Homo sapiens IGDCC4 (Immunoglobulin superfamily DCC subclass member 4)

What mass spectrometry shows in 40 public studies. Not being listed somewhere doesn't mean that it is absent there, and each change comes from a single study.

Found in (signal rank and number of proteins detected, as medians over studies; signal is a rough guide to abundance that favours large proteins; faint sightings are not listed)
iPSC-derived cardioids — rank 1500 of 4600 (1 study)
lentoid bodies — rank 2300 of 8700 (1 study)
amniotic fluid — rank 1100 of 1700 (2 studies)
A2780 cells — rank 2600 of 7300 (1 study)
choroid plexus organoids — rank 2600 of 6300 (1 study)
D283 Med cells — rank 3400 of 9600 (1 study)
midbrain organoids — rank 3100 of 6300 (1 study)
iPSC-derived cardiomyocytes — rank 3800 of 8800 (2 studies, 1100 to 6500)
proximal tubular epithelial cells — rank 3600 of 6400 (1 study)
MAST109 cells — rank 4300 of 8700 (1 study)
iPSC-derived astrocytes — rank 4200 of 6800 (4 studies, 1700 to 4500)
SH-SY5Y cells — rank 4800 of 8700 (1 study)
iPSC-derived midbrain progenitor cells — rank 4200 of 6700 (1 study)
KCNR cells — rank 4900 of 8700 (1 study)
Mast97 cells — rank 4900 of 8700 (1 study)
cerebral organoids — rank 4500 of 7200 (2 studies)
mesenchymal stem cells — rank 4300 of 6300 (1 study)
foreskin fibroblasts — rank 5500 of 8800 (1 study)
ovarian tumor — rank 6000 of 8900 (1 study)

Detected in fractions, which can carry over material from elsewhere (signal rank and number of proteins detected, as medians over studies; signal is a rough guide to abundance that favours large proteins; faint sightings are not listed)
HFFF-TERT fibroblasts, cell surface — rank 130 of 1900 (2 studies, 120 to 140)
blood plasma, depleted of abundant proteins — rank 470 of 2600 (2 studies, 420 to 530)

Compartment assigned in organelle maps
plasma membrane — iNeurons

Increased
embryoid body differentiation vs undifferentiated stem cells, in embryoid bodies differentiated from human H9 embryonic stem cells vs human H9 embryonic stem cells: 1.5-fold (n=3)
embryoid body differentiation vs undifferentiated stem cells, in embryoid bodies differentiated from human HS980 embryonic stem cells vs human HS980 embryonic stem cells: 1.6-fold (n=3)
replicative senescent vs proliferative, in NP-40-soluble fraction of human IMR90 lung fibroblasts: quantified only in Senescent (n=4)
replicative senescent vs proliferative, both ATP-supplemented, in NP-40-soluble fraction of human IMR90 lung fibroblasts: quantified only in Senescent ATP (n=4)
day 1 vs day 0 of neuronal differentiation, in H9 human embryonic stem cells differentiating into induced neurons by NGN2 induction: 2.1-fold (n=2)
day 2 vs day 0 of neuronal differentiation, in H9 human embryonic stem cells differentiating into induced neurons by NGN2 induction: 4.2-fold (n=2)
day 4 vs day 0 of neuronal differentiation, in H9 human embryonic stem cells differentiating into induced neurons by NGN2 induction: 12-fold (n=2)
day 6 vs day 0 of neuronal differentiation, in H9 human embryonic stem cells differentiating into induced neurons by NGN2 induction: 13-fold (n=2); this study has 3 more such comparisons
pro-fibrotic conditions (no bFGF, higher seeding density) vs control (bFGF), in decellularized extracellular matrix deposited by iPSC-derived cardiac fibroblasts: 5.5-fold (n=3)
day 3 of neuronal differentiation vs undifferentiated iPSCs, in human KOLF2.1J iPSCs differentiated into neurons in culture: 5-fold (n=5)
day 7 of neuronal differentiation vs undifferentiated iPSCs, in human KOLF2.1J iPSCs differentiated into neurons in culture: 3.6-fold (n=5)
day 10 of neuronal differentiation vs undifferentiated iPSCs, in human KOLF2.1J iPSCs differentiated into neurons in culture: 1.9-fold (n=5)
day 9 of differentiation vs day 0 iPSCs, in human Ff-I01 iPSCs differentiated into hepatocyte-like cells in 2D culture: 2.2-fold (n=3)
day 11 of differentiation vs day 0 iPSCs, in human Ff-I01 iPSCs differentiated into hepatocyte-like cells in 2D culture: 4.5-fold (n=3)
day 13 of differentiation vs day 0 iPSCs, in human Ff-I01 iPSCs differentiated into hepatocyte-like cells in 2D culture: 15-fold (n=3)
day 17 of differentiation vs day 0 iPSCs, in human Ff-I01 iPSCs differentiated into hepatocyte-like cells in 2D culture: 34-fold (n=2)
day 21 of differentiation vs day 0 iPSCs, in human Ff-I01 iPSCs differentiated into hepatocyte-like cells in 2D culture: 18-fold (n=3)
day 3 vs day 0 of neuronal induction, 2D culture, in human ReNcell neural stem cells differentiated into neurons: 2.5-fold (n=2)
day 8 vs day 0 of neuronal induction, 2D culture, in human ReNcell neural stem cells differentiated into neurons: 3.2-fold (n=2)
day 18 vs day 0 of neuronal induction, 2D culture, in human ReNcell neural stem cells differentiated into neurons: 3.2-fold (n=2)
day 3 vs day 0 of neuronal induction, 3D culture, in human ReNcell neural stem cells differentiated into neurons: 1.5-fold (n=2)
aging vs control, in human WI-38 fibroblast cells: 2.3-fold

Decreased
COVID-19 patients vs healthy controls, in high-abundance-protein-depleted serum from adult humans: 1.6-fold (n=7)
vaccinia virus infection (18 h) vs mock, in human HFFF-TERT fibroblasts, cell-surface glycoprotein enrichment: 1.8-fold (n=2)
iPSC 201B7 vs parental dermal fibroblasts, in human induced pluripotent stem cells 201B7 vs human dermal fibroblasts HDF1388 in culture: 1.9-fold (n=3)
JC polyomavirus infection (day 21) vs mock infection, in small extracellular vesicles from the supernatant of human iPSC-derived astrocytes: 1.7-fold (n=4)
JC polyomavirus infection (day 28) vs mock infection, in small extracellular vesicles from the supernatant of human iPSC-derived astrocytes: 2.2-fold (n=4)

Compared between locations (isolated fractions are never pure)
nucleus vs cytosol, in human neural stem cells: 1.7-fold higher (n=4)

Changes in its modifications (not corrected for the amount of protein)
S1238 phosphorylation (Q8TDY8): 10% serum (10 min) vs untreated, in human cardiac myocytes (HCM) in culture: 5.1-fold lower (n=4)
S1238 phosphorylation (Q8TDY8): 10% serum (10 min) vs untreated, in human ML-1 cells: 3.4-fold lower (n=4)
Y664 phosphorylation (Q8TDY8): CRP-XL (10 µg/ml, 5 min) vs resting, in washed blood platelets from healthy adult volunteers: 1.4-fold lower (n=5)